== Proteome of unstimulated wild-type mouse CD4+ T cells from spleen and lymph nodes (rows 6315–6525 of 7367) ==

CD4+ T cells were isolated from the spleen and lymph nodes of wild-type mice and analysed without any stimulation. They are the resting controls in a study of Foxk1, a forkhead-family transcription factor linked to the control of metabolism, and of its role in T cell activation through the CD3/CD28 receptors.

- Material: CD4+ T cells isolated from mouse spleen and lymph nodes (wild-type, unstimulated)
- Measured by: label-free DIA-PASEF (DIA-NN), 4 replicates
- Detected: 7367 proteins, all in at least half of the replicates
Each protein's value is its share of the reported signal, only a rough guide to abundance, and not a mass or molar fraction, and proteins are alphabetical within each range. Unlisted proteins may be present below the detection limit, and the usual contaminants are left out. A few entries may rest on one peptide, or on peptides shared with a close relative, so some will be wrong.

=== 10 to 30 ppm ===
symbol,accession
6030458C11Rik,A0A2I3BRJ4
Aim2,Q91VJ1
Alox5,P48999
Ampd1,Q3V1D3
Arhgap11a,Q80Y19
Baiap2,Q8BKX1
Bend3,Q6PAL0
Bet1,O35623
Cacna1s,Q02789
Cd79a,P11911
Cip2a,Q8BWY9
Clca3a1,Q9QX15
Clk2,O35491
Cst7,O89098
Ctrb1,Q9CR35
Cyhr1,Q9QXA1
Dock5,B2RY04
DSCC1,Q14AI0
Erlec1,Q8VEH8
Etv3,Q8R4Z4
F8,Q06194
Fbxl20,Q9CZV8
Gnpda2,Q9CRC9
Golt1b,Q9CR60
Hal,P35492
Igkv12-44,A0A140T8M2
Ireb2,Q811J3
Kdelr1,Q99JH8
Micu2,Q8CD10
Ncapg2,Q6DFV1
Osbpl3,Q9DBS9
Pex13,Q9D0K1
Pex19,Q8VCI5
Pklr,P53657
Plk1,Q07832
Plod3,Q9R0E1
Polg,P54099
Polk,Q9QUG2
Prkar2b,P31324
Prorp,Q8JZY4
Pygm,Q9WUB3
Rab3ip,Q68EF0
Rbmx2,Q8R0F5
Reep3,Q99KK1
Rnf146,Q9CZW6
Rpusd3,Q14AI6
Scpep1,Q920A5
Sgcb,P82349
Shkbp1,Q6P7W2
Slc25a21,Q8BZ09
Slc33a1,Q99J27
Snrnp48,Q9D361
Sos2,Q02384
Spta1,P08032
Sugp2,Q8CH09
Taok1,Q5F2E8
Tatdn1,Q6P8M1
Tjp1,P39447
Tmtc3,Q8BRH0
Tnk2,O54967
Tomm6,Q9CQN3
Tpmt,O55060
Tspan31,Q9CQ88
Tsr3,Q5HZH2
Ttc23l,A6H6E9
Ttc32,Q9DAC7
Usp37,Q8C0R0
Vps37a,Q8CHS8
Zbtb7a,O88939
Zfp266,E9Q2S7

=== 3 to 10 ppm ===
gene,accession
A2m,Q6GQT1
Aasdhppt,Q9CQF6
Acbd6,Q9D061
Aif1,O70200
Aldh1a1,P24549
Alkbh1,P0CB42
Arl1,P61211
Atp2b4,Q6Q477
Axin1,O35625
Bank1,Q80VH0
Bcl6,P41183
Bdp1,Q571C7
Brms1,Q99N20
Btd,Q8CIF4
C4b,P01029
Capn7,Q9R1S8
Ccp110,Q7TSH4
Cd69,P37217
Cenpk,Q9ESN5
Cep152,A2AUM9
Chchd7,Q8K2Q5
Chek1,O35280
Clic6,Q8BHB9
Cmc1,Q9CPZ8
Col6a6,Q8C6K9
Crip2,Q9DCT8
Cyb5r4,Q3TDX8
Cyp4f3,Q99N16
Ddx11,Q6AXC6
Dgke,Q9R1C6
Dnlz,Q9D113
Dolpp1,Q9JMF7
Dop1a,Q8BL99
Dtx1,Q61010
Dtx2,Q8R3P2
Ece1,Q4PZA2
Edem3,Q2HXL6
Eif2ak4,Q9QZ05
Eps8l1,Q8R5F8
Fads1,Q920L1
Fam120c,Q8C3F2
Gatc,Q8CBY0
Gatm,Q9D964
Gpank1,Q61858
Grn,P28798
Hbp1,Q8R316
Herc2,Q4U2R1
Hmmr,Q00547
Hs2st1,Q8R3H7
Hyls1,Q9CXX0
Icam1,P13597
Ifit2,Q64112
Igf1r,Q60751
Igkv9-120,P01639
Il4r,P16382
Ints14,Q8R3P6
Itfg1,Q99KW9
Jade3,Q6IE82
Kat6b,Q8BRB7
Katnb1,Q8BG40
Kif23,E9Q5G3
Kmo,Q91WN4
Kmt5a,Q2YDW7
Kyat1,Q8BTY1
Lgmn,O89017
Lonp2,Q9DBN5
Lpgat1,Q91YX5
Ly6c1,P0CW02
Map2,P20357
Mea1,Q64327
Mospd3,Q8BGG6
Mpnd,Q3TV65
Mroh1,E0CZ22
Mrpl51,Q9CPY1
Myl12b,Q3THE2
Myo6,Q64331
Nebl,Q9DC07
Nsmce4a,G3XA30
Nudt4,Q8R2U6
Paat,Q9D2Q3
Pabir1,Q9DB52
Pafah2,Q8VDG7
Pced1b,Q8BGX1
Pde5a,Q8CG03
Pdzd11,Q9CZG9
Pex6,Q99LC9
Plch2,A2AP18
Pnpla8,Q8K1N1
Poc1b,Q8BHD1
Polg2,Q9QZM2
Polr2j,O08740
Postn,Q62009
Prf1,P10820
Prkra,Q9WTX2
Proser1,Q5PRE5
Psmd10,Q9Z2X2
Ptk7,Q8BKG3
Ptrh1,Q8BW00
Ptrhd1,D3Z4S3
Q91WE4,Q91WE4
R3hcc1l,Q8BJM3
Rilpl2,Q99LE1
Rnf6,Q9DBU5
Rras,P10833
Rttn,Q8R4Y8
S1pr4,Q9Z0L1
Slc30a5,Q8R4H9
Slc35a3,Q8R1T4
Smarcal1,Q8BJL0
Smpdl3a,P70158
Snx4,Q91YJ2
Srebf2,Q3U1N2
Srgn,P13609
Ssbp3,Q9D032
Stk38l,Q7TSE6
Taf1b,P97358
Tax1bp3,Q9DBG9
Tex2,Q6ZPJ0
Tgfbr3,O88393
Tmem131l,Q3U3D7
Tmem237,Q3V0J1
Tnfrsf18,O35714
Tnfrsf1b,P25119
Tnnc2,P20801
Tollip,Q9QZ06
Top3a,O70157
Tprn,A2AI08
Ube2b,P63147
Wdr11,Q8K1X1
Wdr13,Q91V09
Ydjc,Q14BV6
Zfp180,Q6NZI9
Zfp36l1,P23950
Zfp407,G3UVV3
Zfp444,Q3TDV8
Zfp84,Q9D654
Znf131,Q8K3J5
Znf277,E9Q6D6
Znf728,Q6P5C7
Znhit1,Q8R331
Zscan26,Q5RJ54